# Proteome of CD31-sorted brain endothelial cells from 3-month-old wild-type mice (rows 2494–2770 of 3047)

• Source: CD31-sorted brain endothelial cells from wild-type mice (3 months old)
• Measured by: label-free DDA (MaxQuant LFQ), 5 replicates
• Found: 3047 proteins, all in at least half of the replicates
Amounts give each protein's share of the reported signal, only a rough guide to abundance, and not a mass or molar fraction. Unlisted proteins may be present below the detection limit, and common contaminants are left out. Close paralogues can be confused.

Ddx3y [Q62095]: 20 ppm; Fryl [F8VQ05]: 20 ppm; Fam210a [Q8BGY7]: 20 ppm, detected in 3 of 5; Pml [Q60953]: 20 ppm, detected in 4 of 5; Taf15 [Q8BQ46]: 20 ppm; Higd2a [Q9CQJ1]: 20 ppm, detected in 3 of 5; Drg2 [Q9QXB9]: 20 ppm, detected in 3 of 5; Tbc1d9b [Q5SVR0]: 19 ppm; Mpo [P11247]: 19 ppm; P33monox [Q9DBN4]: 19 ppm, detected in 4 of 5; Vac14 [Q80WQ2]: 19 ppm; Strn [O55106]: 19 ppm; Acox3 [Q9EPL9]: 19 ppm; Bst2 [Q8R2Q8]: 19 ppm, detected in 3 of 5; Gtpbp1 [O08582]: 19 ppm; Chmp2a [Q9DB34]: 19 ppm; Sipa1 [P46062]: 19 ppm; Rps6ka3 [P18654]: 19 ppm; Heatr5b [Q8C547]: 19 ppm; Gmppa [Q922H4]: 19 ppm; Echdc3 [Q9D7J9]: 19 ppm; Ctnnbl1 [Q9CWL8]: 19 ppm; UPF0598 protein C8orf82 homolog (Q8VE95): 19 ppm; Adprs [Q8CG72]: 19 ppm; Itpkb [B2RXC2]: 19 ppm; Btd [Q8CIF4]: 19 ppm, detected in 3 of 5; Bpnt2 [Q80V26]: 19 ppm; Nisch [Q80TM9]: 19 ppm.
Hsd11b1 [P50172]: 19 ppm; Gpld1 [O70362]: 19 ppm; Erlin1 [Q91X78]: 19 ppm; Amt [Q8CFA2]: 19 ppm; Nhsl2 [B1AXH1]: 19 ppm; Srp9 [P49962]: 19 ppm, detected in 4 of 5; Wars2 [Q9CYK1]: 19 ppm, detected in 4 of 5; Rae1 [Q8C570]: 19 ppm; Timm29 [Q8BGX2]: 19 ppm, detected in 4 of 5; She [Q8BSD5]: 19 ppm; Mtnd1 [P03888]: 19 ppm, detected in 4 of 5; Pf4 [Q9Z126]: 19 ppm; Cbx5 [Q61686]: 19 ppm, detected in 3 of 5; Nup35 [Q8R4R6]: 19 ppm; Naa15 [Q80UM3]: 19 ppm, detected in 4 of 5; Ubqln2 [Q9QZM0]: 19 ppm; Tlr3 [Q99MB1]: 19 ppm; Nxf1 [Q99JX7]: 18 ppm; Thy1 [P01831]: 18 ppm, detected in 3 of 5; Ifi35 [Q9D8C4]: 18 ppm; Gphn [Q8BUV3]: 18 ppm; Steap2 [Q8BWB6]: 18 ppm, detected in 4 of 5; Ppm1a [P49443]: 18 ppm; Tspan9 [Q8BJU2]: 18 ppm; Prxl2b [Q9DB60]: 18 ppm; Prpf40a [Q9R1C7]: 18 ppm, detected in 3 of 5; Pla2g15 [Q8VEB4]: 18 ppm, detected in 4 of 5; Tor3a [Q9ER38]: 18 ppm.
Myo1e [E9Q634]: 18 ppm; Lman2l [P59481]: 18 ppm, detected in 4 of 5; Nhlrc2 [Q8BZW8]: 18 ppm; Tgtp1/Tgtp2 [Q62293]: 18 ppm; Dhodh [O35435]: 18 ppm; Pald1 [P70261]: 18 ppm; Sec11a [Q9R0P6]: 18 ppm, detected in 4 of 5; Mospd2 [Q9CWP6]: 18 ppm; Stat1 [P42225]: 18 ppm; Supv3l1 [Q80YD1]: 18 ppm; Mfn2 [Q80U63]: 18 ppm, detected in 4 of 5; Ldah [Q8BVA5]: 18 ppm, detected in 4 of 5; Tubg1/Tubg2 [P83887]: 18 ppm; Eif1ax [Q8BMJ3]: 18 ppm; Ptpn6 [P29351]: 18 ppm; B3gat3 [P58158]: 18 ppm; Skt [A2AQ25]: 18 ppm; Vamp4 [O70480]: 18 ppm; Fam114a2 [Q8VE88]: 18 ppm; Nup37 [Q9CWU9]: 18 ppm; Echdc2 [Q3TLP5]: 18 ppm, detected in 4 of 5; Arvcf [P98203]: 18 ppm; Ncam1 [P13595]: 18 ppm; Pacsin1 [Q61644]: 17 ppm; Tmtc3 [Q8BRH0]: 17 ppm; Ppp1r12b [Q8BG95]: 17 ppm, detected in 3 of 5; Stx5 [Q8K1E0]: 17 ppm; Uncharacterized protein C1orf198 homolog (Q8C3W1): 17 ppm, detected in 4 of 5.
Cul2 [Q9D4H8]: 17 ppm; Degs1 [O09005]: 17 ppm, detected in 4 of 5; Elavl3 [Q60900]: 17 ppm; Alg9 [Q8VDI9]: 17 ppm; Nrm [Q8VC65]: 17 ppm, detected in 3 of 5; Arl6 [O88848]: 17 ppm, detected in 4 of 5; Mcur1 [Q9CXD6]: 17 ppm; Mmab [Q9D273]: 17 ppm; Rgs10 [Q9CQE5]: 17 ppm; Ly75 [Q60767]: 17 ppm; Zfr [O88532]: 17 ppm, detected in 3 of 5; Serhl [Q9EPB5]: 17 ppm, detected in 3 of 5; Rab9a [Q9R0M6]: 17 ppm, detected in 4 of 5; Dnajb1 [Q9QYJ3]: 17 ppm, detected in 4 of 5; Gstt2 [Q61133]: 17 ppm, detected in 4 of 5; Tmem9b [Q9JJR8]: 17 ppm, detected in 3 of 5; Epn3 [Q91W69]: 17 ppm; Tubb1 [A2AQ07]: 17 ppm, detected in 4 of 5; Chp1 [P61022]: 17 ppm; Rfk [Q8CFV9]: 17 ppm; Dtymk [P97930]: 17 ppm; Plod3 [Q9R0E1]: 17 ppm, detected in 4 of 5; Arfrp1 [Q8BXL7]: 17 ppm; Lyplal1 [Q3UFF7]: 17 ppm; Thoc6 [Q5U4D9]: 17 ppm; Map6 [Q7TSJ2]: 17 ppm, detected in 4 of 5; Ppp6r1 [Q7TSI3]: 17 ppm, detected in 4 of 5; Mrpl28 [Q9D1B9]: 17 ppm.
Llgl1 [Q80Y17]: 17 ppm; Sult1c2 [Q9D939]: 17 ppm; Tm9sf1 [Q9DBU0]: 17 ppm; Hscb [Q8K3A0]: 17 ppm, detected in 4 of 5; Oscp1 [Q8BHW2]: 17 ppm; Mrps27 [Q8BK72]: 17 ppm, detected in 4 of 5; Nasp [Q99MD9]: 17 ppm, detected in 3 of 5; Glrx [Q9QUH0]: 17 ppm, detected in 3 of 5; Rad23a [P54726]: 16 ppm, detected in 4 of 5; Acsl5 [Q8JZR0]: 16 ppm; Rsph4a [Q8BYM7]: 16 ppm, detected in 4 of 5; Aip [O08915]: 16 ppm; Arf2 [Q8BSL7]: 16 ppm; Ythdf2 [Q91YT7]: 16 ppm; Hexim1 [Q8R409]: 16 ppm; Cdkn1b [P46414]: 16 ppm, detected in 3 of 5; Acss2 [Q9QXG4]: 16 ppm, detected in 4 of 5; Trip10 [Q8CJ53]: 16 ppm, detected in 3 of 5; Ctsc [P97821]: 16 ppm, detected in 4 of 5; Dpy19l1 [A6X919]: 16 ppm, detected in 4 of 5; Spta1 [P08032]: 16 ppm, detected in 3 of 5; Fam3c [Q91VU0]: 16 ppm, detected in 4 of 5; Mcts1/Mcts2 [Q9DB27]: 16 ppm, detected in 4 of 5; Exoc3 [Q6KAR6]: 16 ppm; Akap8 [Q9DBR0]: 16 ppm, detected in 3 of 5; Atg5 [Q99J83]: 16 ppm; Ilkap [Q8R0F6]: 16 ppm, detected in 4 of 5; Tmed1 [Q3V009]: 16 ppm.
Tspan14 [Q8QZY6]: 16 ppm, detected in 3 of 5; Ube4a [E9Q735]: 16 ppm; Nudt14 [Q9D142]: 16 ppm, detected in 4 of 5; Igbp1 [Q61249]: 16 ppm, detected in 3 of 5; Polr2b [Q8CFI7]: 16 ppm; Tmem87a [Q8BXN9]: 16 ppm; Sdcbp [O08992]: 16 ppm; Hddc2 [Q3SXD3]: 16 ppm, detected in 4 of 5; Ggt1 [Q60928]: 16 ppm, detected in 3 of 5; Trappc12 [Q8K2L8]: 16 ppm; Iba57 [Q8CAK1]: 16 ppm; Stk3/Stk4 [Q9JI10]: 16 ppm; Atp6ap2 [Q9CYN9]: 16 ppm, detected in 4 of 5; Lmod1 [Q8BVA4]: 16 ppm; Atp6ap1 [Q9R1Q9]: 16 ppm; Efr3a [Q8BG67]: 16 ppm, detected in 4 of 5; Plcg2 [Q8CIH5]: 16 ppm, detected in 4 of 5; Tamm41 [Q3TUH1]: 16 ppm, detected in 4 of 5; Aox1 [O54754]: 16 ppm, detected in 4 of 5; Stam2 [O88811]: 16 ppm, detected in 4 of 5; Mmaa [Q8C7H1]: 15 ppm, detected in 4 of 5; Glmp [Q9JHJ3]: 15 ppm, detected in 3 of 5; Itgam [P05555]: 15 ppm, detected in 4 of 5; Jpt1 [P97825]: 15 ppm, detected in 4 of 5; Cnn1 [Q08091]: 15 ppm, detected in 4 of 5; Ermn [Q5EBJ4]: 15 ppm, detected in 4 of 5; Tns3 [Q5SSZ5]: 15 ppm, detected in 4 of 5; Ate1 [Q9Z2A5]: 15 ppm, detected in 4 of 5.
Umps [P13439]: 15 ppm, detected in 4 of 5; Timm21 [Q8CCM6]: 15 ppm; Pycr3 [Q9DCC4]: 15 ppm, detected in 3 of 5; Jagn1 [Q5XKN4]: 15 ppm, detected in 4 of 5; Naa50 [Q6PGB6]: 15 ppm, detected in 3 of 5; Wdr26 [Q8C6G8]: 15 ppm, detected in 3 of 5; Fcsk [Q7TMC8]: 15 ppm, detected in 4 of 5; Bin2 [D3Z6Q9]: 15 ppm, detected in 3 of 5; Nln [Q91YP2]: 15 ppm, detected in 4 of 5; Ubxn7 [Q6P5G6]: 15 ppm; Relch [Q148V7]: 15 ppm; Nup188 [Q6ZQH8]: 15 ppm; Vps26c [O35075]: 15 ppm; Tcaf2 [Q921K8]: 15 ppm; Ptp4a2/Ptp4a1 [O70274]: 15 ppm, detected in 3 of 5; Fblim1 [Q71FD7]: 15 ppm, detected in 4 of 5; Nt5c3a [Q9D020]: 15 ppm, detected in 4 of 5; Mrpl15 [Q9CPR5]: 15 ppm, detected in 3 of 5; Retreg3 [Q9CQV4]: 15 ppm; Ago1/Ago3/Ago4 [Q8CJG1]: 15 ppm; Timm17b [Q9Z0V7]: 15 ppm, detected in 4 of 5; Tmppe [D3Z286]: 15 ppm, detected in 4 of 5; Rac2 [Q05144]: 15 ppm, detected in 3 of 5; Mrtfb [P59759]: 15 ppm, detected in 4 of 5; Adss1 [P28650]: 15 ppm; Naglu [O88325]: 15 ppm; Kpna1 [Q60960]: 15 ppm, detected in 3 of 5; Cstf3 [Q99LI7]: 15 ppm.
Hk2 [O08528]: 15 ppm, detected in 4 of 5; Dennd4c [A6H8H2]: 15 ppm; Sv2a [Q9JIS5]: 15 ppm; Pcsk1n [Q9QXV0]: 15 ppm; Gtf2b [P62915]: 15 ppm; Vbp1 [P61759]: 15 ppm; Syn2 [Q64332]: 15 ppm; Drg1 [P32233]: 15 ppm; Exoc2 [Q9D4H1]: 14 ppm, detected in 3 of 5; Sf3b4 [Q8QZY9]: 14 ppm; Stam [P70297]: 14 ppm, detected in 4 of 5; Nt5dc2 [A0A2I3BR81]: 14 ppm, detected in 4 of 5; Wdr77 [Q99J09]: 14 ppm; Nup58 [Q8R332]: 14 ppm, detected in 3 of 5; Xpo7 [Q9EPK7]: 14 ppm; Txlna [Q6PAM1]: 14 ppm; Lratd2 [D3YXJ5]: 14 ppm, detected in 4 of 5; Hars2 [Q99KK9]: 14 ppm, detected in 4 of 5; Tiprl [Q8BH58]: 14 ppm; Vwa1 [Q8R2Z5]: 14 ppm; Elp1 [Q7TT37]: 14 ppm; Ado [Q6PDY2]: 14 ppm, detected in 4 of 5; Tusc3 [Q8BTV1]: 14 ppm, detected in 4 of 5; Scfd2 [Q8BTY8]: 14 ppm; Pdk1 [Q8BFP9]: 14 ppm; Acsf3 [Q3URE1]: 14 ppm; Ptdss1 [Q99LH2]: 14 ppm, detected in 3 of 5; Fxr2 [Q9WVR4]: 14 ppm.
Rimoc1 [Q8BR90]: 14 ppm; Mrpl50 [Q8VDT9]: 14 ppm; Dnajb4 [Q9D832]: 14 ppm; Dip2b [Q3UH60]: 14 ppm; Serpina1e [Q00898]: 14 ppm; Uck1 [P52623]: 14 ppm; Uqcc2 [Q9CQY6]: 14 ppm, detected in 4 of 5; Gapvd1 [Q6PAR5]: 14 ppm; Stag2 [O35638]: 14 ppm; Mrps22 [Q9CXW2]: 14 ppm, detected in 3 of 5; Nrbp1 [Q99J45]: 14 ppm; Fam177a1 [Q8BR63]: 14 ppm; Dnajc19 [Q9CQV7]: 14 ppm; Larp1 [Q6ZQ58]: 14 ppm, detected in 4 of 5; Itgb4 [A2A863]: 14 ppm; Amacr [O09174]: 14 ppm, detected in 4 of 5; Rab3gap2 [Q8BMG7]: 14 ppm; Hspb8 [Q9JK92]: 14 ppm, detected in 3 of 5; Mtmr9 [Q9Z2D0]: 14 ppm; Mrpl41 [Q9CQN7]: 14 ppm; Pym1 [Q8CHP5]: 14 ppm; Cherp [Q8CGZ0]: 14 ppm, detected in 4 of 5; Tra2a [Q6PFR5]: 14 ppm; Usp10 [P52479]: 14 ppm; Ppp6c [Q9CQR6]: 14 ppm; Xpnpep3 [B7ZMP1]: 14 ppm, detected in 4 of 5; Pptc7 [Q6NVE9]: 13 ppm; Smpd4 [Q6ZPR5]: 13 ppm, detected in 3 of 5.
Dmxl2 [Q8BPN8]: 13 ppm; Tmod1 [P49813]: 13 ppm; Pigt [Q8BXQ2]: 13 ppm, detected in 3 of 5; Rbpms [Q9WVB0]: 13 ppm, detected in 3 of 5; Cdkn2aip [Q8BI72]: 13 ppm; Rars2 [Q3U186]: 13 ppm, detected in 4 of 5; Ccdc124 [Q9D8X2]: 13 ppm, detected in 4 of 5; Larp7 [Q05CL8]: 13 ppm; Pdlim4 [P70271]: 13 ppm; Cdh3 [P10287]: 13 ppm, detected in 3 of 5; Plcb4 [Q91UZ1]: 13 ppm; Pls1 [Q3V0K9]: 13 ppm; Vps28 [Q9D1C8]: 13 ppm; Ltc4s [Q60860]: 13 ppm, detected in 3 of 5; Nhp2 [Q9CRB2]: 13 ppm, detected in 3 of 5; Alox12 [P39655]: 13 ppm; Timm10b [Q9WV96]: 13 ppm; Mrps23 [Q8VE22]: 13 ppm; Tagln3 [Q9R1Q8]: 13 ppm; Thyn1 [Q91YJ3]: 13 ppm; Pex11b [Q9Z210]: 13 ppm, detected in 4 of 5; Cdk5 [P49615]: 13 ppm, detected in 4 of 5; Fga [E9PV24]: 13 ppm, detected in 4 of 5; Os9 [Q8K2C7]: 13 ppm; Pdia5 [Q921X9]: 13 ppm, detected in 3 of 5.